Title: Mus musculus Pi4k2b Phosphatidylinositol 4-kinase type 2-beta

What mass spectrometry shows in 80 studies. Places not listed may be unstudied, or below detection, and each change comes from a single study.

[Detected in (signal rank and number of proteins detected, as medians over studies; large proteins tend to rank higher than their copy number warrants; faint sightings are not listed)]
- pancreatic cancer cells  no. 540 of 7100 (1 study)
- Paneth cells (Mus musculus with Salmonella enterica)  no. 1300 of 4600 (1 study)
- stomach  no. 1900 of 7700 (1 study)
- Paneth cells  no. 1400 of 4600 (1 study)
- lung adenocarcinoma cells  no. 1600 of 5500 (1 study)
- Hepa 1-6 cells  no. 1800 of 6100 (2 studies, 1700 to 1800)
- T-cell blasts  no. 1500 of 4100 (1 study)
- MIN6 cells  no. 2200 of 8300 (1 study)
- ML-1 cells  no. 2100 of 7000 (1 study)
- reticulocytes  no. 1300 of 2700 (1 study)
- B16 cells  no. 2400 of 5600 (1 study)
- pulmonary artery smooth muscle cells  no. 1600 of 2200 (1 study)
- testis  no. 3200 of 8400 (3 studies, 1600 to 7400)
- C2C12 cells  no. 3000 of 7200 (1 study)
- colon epithelium (Mus musculus with Citrobacter rodentium)  no. 3000 of 6300 (1 study)
- small intestine  no. 3200 of 6900 (1 study)
- alveolar type 2 cells  no. 2400 of 3700 (1 study)
- LLC cells  no. 2900 of 5500 (1 study)
- mIMCD3 cells  no. 2900 of 5400 (1 study)
- pancreas  no. 3500 of 7400 (2 studies, 3200 to 3700)
- podocytes  no. 3500 of 7400 (1 study)
- small intestine epithelium  no. 2900 of 4900 (1 study)
- intestinal epithelial cells  no. 3600 of 7300 (1 study)
- colon epithelial cells  no. 3400 of 5800 (4 studies, 2900 to 4600)
- NIH-3T3 cells  no. 3700 of 6800 (1 study)
- round spermatids  no. 3800 of 7000 (1 study)
- lung  no. 4400 of 9100 (3 studies, 4200 to 5300)
- MH22a cells  no. 3700 of 6300 (1 study)
- CD8+ T cells  no. 4100 of 7700 (1 study)
- colon  no. 4400 of 8800 (3 studies, 3200 to 4900)
- cancer-associated fibroblasts  no. 3700 of 5500 (1 study)
- bone marrow-derived macrophages  no. 4600 of 7800 (1 study)
- embryonic fibroblasts  no. 4400 of 7000 (4 studies, 1900 to 5200)
- hepatocytes  no. 4500 of 7100 (2 studies, 4300 to 4700)
- fibroblasts  no. 4800 of 7900 (1 study)
- B16-F10 cells  no. 4800 of 7400 (1 study)
- IMG microglial cells  no. 5000 of 7700 (2 studies, 5000 to 5100)
- hepatoma cells  no. 5300 of 8600 (1 study)
- liver  no. 4900 of 7300 (9 studies, middle half 3500 to 5600)

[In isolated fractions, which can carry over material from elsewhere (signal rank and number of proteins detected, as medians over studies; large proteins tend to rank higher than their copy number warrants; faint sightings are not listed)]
- B16-F1R2 cells, extracellular vesicles  no. 170 of 1500 (1 study)
- B16-F1 cells, extracellular vesicles  no. 200 of 1500 (1 study)
- brain endothelial cells, extracellular vesicles  no. 460 of 4900 (1 study)
- B16-F10 cells, extracellular vesicles  no. 260 of 1500 (1 study)

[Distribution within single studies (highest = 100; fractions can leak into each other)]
- fractions of 4T1 cells: 2800 g pellet 100, small extracellular vesicles 93, large extracellular vesicles 80, blebbisomes 73, down to motile vesicles 43

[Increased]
- splenic CD23+ B cells from mice, purified and stimulated in vitro | TLR9 ligand added vs none, in wild-type B cells stimulated with anti-IgM and anti-CD40 | 2.2× (n=4)
- splenic CD23+ B cells from mice, purified and stimulated in vitro | TLR9 ligand added vs none, in Rock1 knockout B cells stimulated with anti-IgM and anti-CD40 | 1.9× (n=4)
- EpCAM+ colonic epithelial cells sorted from distal colon of C57BL/6 mice | CRM12 C. rodentium-attached cells (6 dpi) vs uninfected | 1.4× (n=3)
- mouse embryonic fibroblasts and early iPSC colonies during reprogramming with Yamanaka factors | CYLD-deficient vs wild-type, day 4 of reprogramming | 1.7× (n=3)
- mouse embryonic stem cell-derived gastruloids | 48 h vs 0 h | quantified only in 48 h (n=3)
- mini-gut organoids grown from mouse Lgr5+ intestinal stem cells in Matrigel | differentiated enterocyte-like state (Wnt inhibition with IWP-2) vs crypt-like state (Wnt stimulation with CHIR99021) | 1.9× (n=3)
- mini-gut organoids grown in Matrigel from mouse Lgr5+ intestinal stem cells | differentiated (Wnt inhibition, IWP-2) vs crypt-like (Wnt stimulation, CHIR99021) | 1.9× (n=3)
- Lin-negative leukemia stem cells sorted from spleens of leukemic mice | Slc6a6 (TauT) knockout vs wild type | 1.6× (n=5)
- cytoplasmic fraction of livers from 3-month-old C57BL/6 mice | hepatocyte-specific Atg7 knockout vs control | 3.4×
- cultured primary mouse mast cells | IL-4 and IL-33 vs untreated | 1.8× (n=4)
- cultured primary mouse mast cells | IgE, IL-4 and IL-33 vs untreated | 1.7× (n=4)
- phagosomes isolated from RAW264.7 mouse macrophages | IFN-γ activation vs resting | quantified only in IFN-γ (n=3)
- sorted male germ cells from mouse testis | round spermatids vs late diplotene spermatocytes | 3× (n=3)
- sorted male germ cells from mouse testis | zygotene vs leptotene spermatocytes | 4.1× (n=3)
- sorted male germ cells from mouse testis | early diplotene vs late pachytene spermatocytes | 1.6× (n=3)

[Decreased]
- 46C mouse embryonic stem cells | 2i + LIF medium vs serum + LIF medium | 1.8× (n=2)
- mouse CCE embryonic stem cells | wild-type LSD1 rescue vs Lsd1 knockout | 2× (n=4)
- mouse CCE embryonic stem cells | catalytic-mutant LSD1 (A540E/K662A) rescue vs Lsd1 knockout | 1.4× (n=4)
- mouse embryonic stem cell-derived gastruloids | 96 h vs 0 h | quantified only in 0 h (n=3)
- mouse embryonic stem cell-derived gastruloids | 120 h vs 0 h | quantified only in 0 h (n=3)
- liver of C57BL/6J mice | 4 weeks vs 1 week of age | 1.9× (n=10)
- livers of adult female mice after 24 h fasting | hepatocyte Tsc1 knockout with RagA GTP vs wild type | 1.3× (n=4)
- allograft tumors of mouse melanoma cells grown in C57BL/6 mice | Ndufs4 knockout vs non-targeting control | 1.6× (n=4)
- oocyte-like cells (mini-oocytes) induced in culture from mouse embryonic stem cells vs fully grown oocytes collected from ovaries of mice | 4F mini-oocytes (day 21) vs in vivo fully grown oocytes | 2.5× (n=3)
- oocyte-like cells (mini-oocytes) induced in culture from mouse embryonic stem cells vs fully grown oocytes collected from ovaries of mice | 8F mini-oocytes (day 21) vs in vivo fully grown oocytes | 1.5× (n=3)
- back skin of adult mice | imiquimod with vehicle gel vs vehicle gel only | 1.6× (n=6)
- spleen of C57BL/6J mice | 4 weeks vs 1 week of age | 1.7× (n=10)
- spleen of C57BL/6J mice | 8 weeks vs 4 weeks of age | 1.5× (n=10)
- testes of adult mice | Mov10l1 conditional knockout vs littermate control | 3.9× (n=5)

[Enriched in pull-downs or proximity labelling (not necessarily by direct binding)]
- anti-HA lysosome immunoprecipitates from mouse Neuro-2a neuroblastoma cells | TMEM192-3xHA anti-HA LysoIP vs untagged background, cells expressing human APOE3 | 12× (n=3)

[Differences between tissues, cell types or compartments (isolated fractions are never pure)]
- extracellular vesicles from mouse 4T1 breast cancer cells | MoVes vs small EVs | 1.9× lower (n=3)
- extracellular vesicles from mouse 4T1 breast cancer cells | MoVes vs large EVs | 2.1× lower (n=3)
- Mus musculus T-cell blasts | TIS vs parental cell lysate | 1.6× higher (n=3)
- Mus musculus T-cell blasts | exosomes vs parental cell lysate | 2.1× higher (n=3)
- Mus musculus T-cell blasts | TIS vs parental cell lysate | 2.1× higher (n=3)

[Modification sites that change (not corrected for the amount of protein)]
- Y256 phosphotyrosine (Q8CBQ5): mouse NMuMG mammary epithelial cells stably expressing the indicated construct | Fgfr2 lacking exon 18 vs full-length Fgfr2 | 1.6× higher (n=3)